**Proteome of total cerebral cortex from adult wild-type mice (1 to 246 of 2464)**

Cerebral cortex was taken from 6-month-old wild-type mice and homogenized whole, then digested and analysed by label-free mass spectrometry. These animals were the controls in a study of a knock-in mouse model of ALS in which FUS, an RNA-binding protein, carries a deletion of its nuclear localization signal.

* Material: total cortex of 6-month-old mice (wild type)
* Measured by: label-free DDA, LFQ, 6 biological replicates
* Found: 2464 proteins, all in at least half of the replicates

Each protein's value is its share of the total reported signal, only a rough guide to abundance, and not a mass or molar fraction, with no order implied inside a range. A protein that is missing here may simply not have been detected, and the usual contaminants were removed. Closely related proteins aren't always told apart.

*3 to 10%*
Gene name,Accession,Protein name
Actg1,P63260,"Actin, cytoplasmic 2"
Tuba1a/Tuba3a,P68369,Tubulin alpha-1A chain

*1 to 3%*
Symbol,Accession,Name
Atp1a3,Q6PIC6,Sodium/potassium-transporting ATPase subunit alpha-3
Atp5f1b,P56480,"ATP synthase F(1) complex catalytic subunit beta, mitochondrial"
Ckb,Q04447,Creatine kinase B-type
Dpysl2,O08553,Dihydropyrimidinase-related protein 2
Hba,P01942,Hemoglobin subunit alpha
Mbp,P04370,Myelin basic protein
Sptan1,P16546,"Spectrin alpha chain, non-erythrocytic 1"
Tubb2b,Q9CWF2,Tubulin beta-2B chain
Tubb4b,P68372,Tubulin beta-4B chain

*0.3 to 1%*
Gene name,Accession,Description
Aco2,Q99KI0,"Aconitate hydratase, mitochondrial"
Aldoa,P05064,Fructose-bisphosphate aldolase A
Aldoc,P05063,Fructose-bisphosphate aldolase C
Atp1a2,Q6PIE5,Sodium/potassium-transporting ATPase subunit alpha-2
Atp1b1,P14094,Sodium/potassium-transporting ATPase subunit beta-1
Atp5f1a,Q03265,"ATP synthase F(1) complex subunit alpha, mitochondrial"
Basp1,Q91XV3,Brain acid soluble protein 1
Calm3/Calm2/Calm1,P0DP28,Calmodulin-3
Camk2a,P11798,Calcium/calmodulin-dependent protein kinase type II subunit alpha
Camk2b,P28652,Calcium/calmodulin-dependent protein kinase type II subunit beta
Cfl1,P18760,Cofilin-1
Cltc,Q68FD5,Clathrin heavy chain 1
Cnp,P16330,"2',3'-cyclic-nucleotide 3'-phosphodiesterase"
Dnm1,P39053,Dynamin-1
Dync1h1,Q9JHU4,Cytoplasmic dynein 1 heavy chain 1
Eno1,P17182,Alpha-enolase
Eno2,P17183,Gamma-enolase
Gapdh,P16858,Glyceraldehyde-3-phosphate dehydrogenase
Gnao1,P18872,Guanine nucleotide-binding protein G(o) subunit alpha
Got1,P05201,"Aspartate aminotransferase, cytoplasmic"
H2bc4/H2bc9/H2bc18/…,Q6ZWY9,Histone H2B type 1-C/E/G
H4c1,P62806,Histone H4
Hbb-b1,P02088,Hemoglobin subunit beta-1
Hsp90aa1,P07901,Heat shock protein HSP 90-alpha
Hspa8,P63017,Heat shock cognate 71 kDa protein
Ina,P46660,Alpha-internexin
Ldhb,P16125,L-lactate dehydrogenase B chain
Map1a,Q9QYR6,Microtubule-associated protein 1A
Map2,P20357,Microtubule-associated protein 2
Mdh2,P08249,"Malate dehydrogenase, mitochondrial"
Nefm,P08553,Neurofilament medium polypeptide
Nsf,P46460,Vesicle-fusing ATPase
Pkm,P52480,Pyruvate kinase PKM
Plp1,P60202,Myelin proteolipid protein
Ppia,P17742,Peptidyl-prolyl cis-trans isomerase A
Slc1a2,P43006,Excitatory amino acid transporter 2
Slc25a4,P48962,ADP/ATP translocase 1
Sptbn1,Q62261,"Spectrin beta chain, non-erythrocytic 1"
Stxbp1,O08599,Syntaxin-binding protein 1
Syn1,O88935,Synapsin-1
Tpi1,P17751,Triosephosphate isomerase
Tuba4a,P68368,Tubulin alpha-4A chain
Ywhae,P62259,14-3-3 protein epsilon
Ywhag,P61982,14-3-3 protein gamma
Ywhaz,P63101,14-3-3 protein zeta/delta

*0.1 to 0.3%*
Symbol,Accession,Description
Abat,P61922,"4-aminobutyrate aminotransferase, mitochondrial"
Actn1,Q7TPR4,Alpha-actinin-1
Add1,Q9QYC0,Alpha-adducin
Alb,P07724,Albumin
Amph,Q7TQF7,Amphiphysin
Ank2,Q8C8R3,Ankyrin-2
Ap2a1,P17426,AP-2 complex subunit alpha-1
Ap2b1,Q9DBG3,AP-2 complex subunit beta
Atp1a1,Q8VDN2,Sodium/potassium-transporting ATPase subunit alpha-1
Atp2a2,O55143,Sarcoplasmic/endoplasmic reticulum calcium ATPase 2
Atp2b1,G5E829,Plasma membrane calcium-transporting ATPase 1
Atp2b2,Q9R0K7,Plasma membrane calcium-transporting ATPase 2
Atp5pd,Q9DCX2,"ATP synthase peripheral stalk subunit d, mitochondrial"
Atp5pf,P97450,"ATP synthase peripheral stalk subunit F6, mitochondrial"
Atp5po,Q9DB20,"ATP synthase peripheral stalk subunit OSCP, mitochondrial"
Atp6v0a1,Q9Z1G4,V-type proton ATPase 116 kDa subunit a 1
Atp6v0d1,P51863,V-type proton ATPase subunit d 1
Atp6v1a,P50516,V-type proton ATPase catalytic subunit A
Atp6v1b2,P62814,"V-type proton ATPase subunit B, brain isoform"
Atp6v1e1,P50518,V-type proton ATPase subunit E 1
Atp6v1h,Q8BVE3,V-type proton ATPase subunit H
Bin1,O08539,Myc box-dependent-interacting protein 1
Bsn,O88737,Protein bassoon
Ca2,P00920,Carbonic anhydrase 2
Cadps,Q80TJ1,Calcium-dependent secretion activator 1
Calr,P14211,Calreticulin
Ckmt1,P30275,"Creatine kinase U-type, mitochondrial"
Cntn1,P12960,Contactin-1
Cox4i1,P19783,"Cytochrome c oxidase subunit 4 isoform 1, mitochondrial"
Cox5a,P12787,"Cytochrome c oxidase subunit 5A, mitochondrial"
Cox5b,P19536,"Cytochrome c oxidase subunit 5B, mitochondrial"
Crmp1,P97427,Dihydropyrimidinase-related protein 1
Cs,Q9CZU6,"Citrate synthase, mitochondrial"
Dlat,Q8BMF4,"Dihydrolipoyllysine-residue acetyltransferase component of pyruvate dehydrogenase complex, mitochondrial"
Dld,O08749,"Dihydrolipoyl dehydrogenase, mitochondrial"
Eef1a1,P10126,Elongation factor 1-alpha 1
Epb41l3,Q9WV92,Band 4.1-like protein 3
Fh,P97807,"Fumarate hydratase, mitochondrial"
Gap43,P06837,Neuromodulin
Gda,Q9R111,Guanine deaminase
Gdi1,P50396,Rab GDP dissociation inhibitor alpha
Glud1,P26443,"Glutamate dehydrogenase 1, mitochondrial"
Glul,P15105,Glutamine synthetase
Gnb2,P62880,Guanine nucleotide-binding protein G(I)/G(S)/G(T) subunit beta-2
Got2,P05202,"Aspartate aminotransferase, mitochondrial"
Gpd1,P13707,"Glycerol-3-phosphate dehydrogenase [NAD(+)], cytoplasmic"
Gpi,P06745,Glucose-6-phosphate isomerase
Gpm6a,P35802,Neuronal membrane glycoprotein M6-a
Gstm1,P10649,Glutathione S-transferase Mu 1
H1-2,P15864,Histone H1.2
H2ac20/Hist2h2aa1/H2ac12/…,Q64523,Histone H2A type 2-C
H3-3a/H3-5/H3c1,P84244,Histone H3.3
Hk1,P17710,Hexokinase-1
Hnrnpa2b1,O88569,Heterogeneous nuclear ribonucleoproteins A2/B1
Hpca,P84075,Neuron-specific calcium-binding protein hippocalcin
Hsp90ab1,P11499,Heat shock protein HSP 90-beta
Hspa4,Q61316,Heat shock 70 kDa protein 4
Hspa5,P20029,Endoplasmic reticulum chaperone BiP
Hspa9,P38647,"Stress-70 protein, mitochondrial"
Hspd1,P63038,"60 kDa heat shock protein, mitochondrial"
Idh3a,Q9D6R2,"Isocitrate dehydrogenase [NAD] subunit alpha, mitochondrial"
Immt,Q8CAQ8,MICOS complex subunit Mic60
Ldha,P06151,L-lactate dehydrogenase A chain
Map1b,P14873,Microtubule-associated protein 1B
Map6,Q7TSJ2,Microtubule-associated protein 6
Mapt,P10637,Microtubule-associated protein tau
Mdh1,P14152,"Malate dehydrogenase, cytoplasmic"
Mog,Q61885,Myelin-oligodendrocyte glycoprotein
Mtco2,P00405,Cytochrome c oxidase subunit 2
Myh10,Q61879,Myosin-10
Myo5a,Q99104,Unconventional myosin-Va
Napb,P28663,Beta-soluble NSF attachment protein
Ncam1,P13595,Neural cell adhesion molecule 1
Ndufa4,Q62425,Cytochrome c oxidase subunit NDUFA4
Ndufs1,Q91VD9,"NADH-ubiquinone oxidoreductase 75 kDa subunit, mitochondrial"
Nefl,P08551,Neurofilament light polypeptide
Nme1,P15532,Nucleoside diphosphate kinase A
Npepps,Q11011,Puromycin-sensitive aminopeptidase
Ogdh,Q60597,2-oxoglutarate dehydrogenase complex component E1
Pacsin1,Q61644,Protein kinase C and casein kinase substrate in neurons protein 1
Pdha1,P35486,"Pyruvate dehydrogenase E1 component subunit alpha, somatic form, mitochondrial"
Pdia3,P27773,Protein disulfide-isomerase A3
Pebp1,P70296,Phosphatidylethanolamine-binding protein 1
Pfkm,P47857,"ATP-dependent 6-phosphofructokinase, muscle type"
Pgam1,Q9DBJ1,Phosphoglycerate mutase 1
Pgk1,P09411,Phosphoglycerate kinase 1
Plcb1,Q9Z1B3,"1-phosphatidylinositol 4,5-bisphosphate phosphodiesterase beta-1"
Plec,Q9QXS1,Plectin
Ppp2r1a,Q76MZ3,Serine/threonine-protein phosphatase 2A 65 kDa regulatory subunit A alpha isoform
Ppp3ca,P63328,Protein phosphatase 3 catalytic subunit alpha
Ppp3r1,Q63810,Calcineurin subunit B type 1
Prdx1,P35700,Peroxiredoxin-1
Prdx2,Q61171,Peroxiredoxin-2
Prdx5,P99029,"Peroxiredoxin-5, mitochondrial"
Prdx6,O08709,Peroxiredoxin-6
Pygb,Q8CI94,"Glycogen phosphorylase, brain form"
Rab3a,P63011,Ras-related protein Rab-3A
Rps27a/Uba52/Ubb/…,P62983,Ubiquitin-ribosomal protein eS31 fusion protein
Rtn1,Q8K0T0,Reticulon-1
Rtn3,Q9ES97,Reticulon-3
Septin5,Q9Z2Q6,Septin-5
Sh3gl2,Q62420,Endophilin-A1
Slc25a12,Q8BH59,"Electrogenic aspartate/glutamate antiporter SLC25A12, mitochondrial"
Slc25a5,P51881,ADP/ATP translocase 2
Snap25,P60879,Synaptosomal-associated protein 25
Snap91,Q61548,Clathrin coat assembly protein AP180
Snca,O55042,Alpha-synuclein
Sod1,P08228,Superoxide dismutase [Cu-Zn]
Sod2,P09671,"Superoxide dismutase [Mn], mitochondrial"
Stmn1,P54227,Stathmin
Stx1a,O35526,Syntaxin-1A
Stx1b,P61264,Syntaxin-1B
Sucla2,Q9Z2I9,"Succinate--CoA ligase [ADP-forming] subunit beta, mitochondrial"
Syn2,Q64332,Synapsin-2
Synj1,Q8CHC4,Synaptojanin-1
Syp,Q62277,Synaptophysin
Syt1,P46096,Synaptotagmin-1
Thy1,P01831,Thy-1 membrane glycoprotein
Tkt,P40142,Transketolase
Tnr,Q8BYI9,Tenascin-R
Tpm3,P21107,Tropomyosin alpha-3 chain
Tppp,Q7TQD2,Tubulin polymerization-promoting protein
Tubb3,Q9ERD7,Tubulin beta-3 chain
Tubb4a,Q9D6F9,Tubulin beta-4A chain
Tubb5,P99024,Tubulin beta-5 chain
Uba1,Q02053,Ubiquitin-like modifier-activating enzyme 1
Uqcrc1,Q9CZ13,"Cytochrome b-c1 complex subunit 1, mitochondrial"
Uqcrc2,Q9DB77,"Cytochrome b-c1 complex subunit 2, mitochondrial"
Vamp2,P63044,Vesicle-associated membrane protein 2
Vcp,Q01853,Transitional endoplasmic reticulum ATPase
Vdac1,Q60932,Non-selective voltage-gated ion channel VDAC1
Vdac2,Q60930,Non-selective voltage-gated ion channel VDAC2
Vsnl1,P62761,Visinin-like protein 1
Wdr1,O88342,WD repeat-containing protein 1
Ywhah,P68510,14-3-3 protein eta

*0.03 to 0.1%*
Gene,Accession,Name
Acat1,Q8QZT1,"Acetyl-CoA acetyltransferase, mitochondrial"
Actn4,P57780,Alpha-actinin-4
Actr3,Q99JY9,Actin-related protein 3
Ahcyl1,Q80SW1,S-adenosylhomocysteine hydrolase-like protein 1
Ap2a2,P17427,AP-2 complex subunit alpha-2
Ap2m1,P84091,AP-2 complex subunit mu
Arf1/Arf3/Arf2,P84078,ADP-ribosylation factor 1
Arhgdia,Q99PT1,Rho GDP-dissociation inhibitor 1
Atp6v1c1,Q9Z1G3,V-type proton ATPase subunit C 1
Camkv,Q3UHL1,CaM kinase-like vesicle-associated protein
Cand1,Q6ZQ38,Cullin-associated NEDD8-dissociated protein 1
Cap1,P40124,Adenylyl cyclase-associated protein 1
Cend1,Q9JKC6,Cell cycle exit and neuronal differentiation protein 1
Dbn1,Q9QXS6,Drebrin
Ddah1,Q9CWS0,"N(G),N(G)-dimethylarginine dimethylaminohydrolase 1"
Dlg4,Q62108,Disks large homolog 4
Dnm1l,Q8K1M6,Dynamin-1-like protein
Eef2,P58252,Elongation factor 2
Gdi2,Q61598,Rab GDP dissociation inhibitor beta
Gfap,P03995,Glial fibrillary acidic protein
Gng2,P63213,Guanine nucleotide-binding protein G(I)/G(S)/G(O) subunit gamma-2
Hnrnpa3,Q8BG05,Heterogeneous nuclear ribonucleoprotein A3
Hnrnpk,P61979,Heterogeneous nuclear ribonucleoprotein K
Hsp90b1,P08113,Endoplasmin
Hspa12a,Q8K0U4,Heat shock 70 kDa protein 12A
Hspe1,Q64433,"10 kDa heat shock protein, mitochondrial"
Lmna,P48678,Prelamin-A/C
Mapk1,P63085,Mitogen-activated protein kinase 1
Ncdn,Q9Z0E0,Neurochondrin
Ndrg2,Q9QYG0,Protein NDRG2
Nefh,P19246,Neurofilament heavy polypeptide
Nfasc,Q810U3,Neurofascin
Nptn,P97300,Neuroplastin
Opa1,P58281,"Dynamin-like GTPase OPA1, mitochondrial"
Oxct1,Q9D0K2,"Succinyl-CoA:3-ketoacid coenzyme A transferase 1, mitochondrial"
Pdhb,Q9D051,"Pyruvate dehydrogenase E1 component subunit beta, mitochondrial"
Pfkp,Q9WUA3,"ATP-dependent 6-phosphofructokinase, platelet type"
Rab1a,P62821,Ras-related protein Rab-1A
Rtn4,Q99P72,Reticulon-4
Sdha,Q8K2B3,"Succinate dehydrogenase [ubiquinone] flavoprotein subunit, mitochondrial"
Septin11,Q8C1B7,Septin-11
Septin3,Q9Z1S5,Neuronal-specific septin-3
Septin7,O55131,Septin-7
Sirpa,P97797,Tyrosine-protein phosphatase non-receptor type substrate 1
Slc1a3,P56564,Excitatory amino acid transporter 1
Slc25a3,Q8VEM8,Solute carrier family 25 member 3
Slc3a2,P10852,Amino acid transporter heavy chain SLC3A2
Stip1,Q60864,Stress-induced-phosphoprotein 1
Tagln3,Q9R1Q8,Transgelin-3
Tuba1b,P05213,Tubulin alpha-1B chain
Tufm,Q8BFR5,"Elongation factor Tu, mitochondrial"
Ube2n,P61089,Ubiquitin-conjugating enzyme E2 N
Uchl1,Q9R0P9,Ubiquitin carboxyl-terminal hydrolase isozyme L1
Usp5,P56399,Ubiquitin carboxyl-terminal hydrolase 5
Ywhaq,P68254,14-3-3 protein theta

Cytoskeletal proteins (actin, tubulins, spectrins), myelin components such as myelin basic protein, PLP1 and CNP, and neuronal markers such as gamma-enolase, alpha-internexin and synapsin-1 dominate the top of the list, as expected for brain grey matter mixed with white matter. Hemoglobin chains rank high because the tissue retains blood.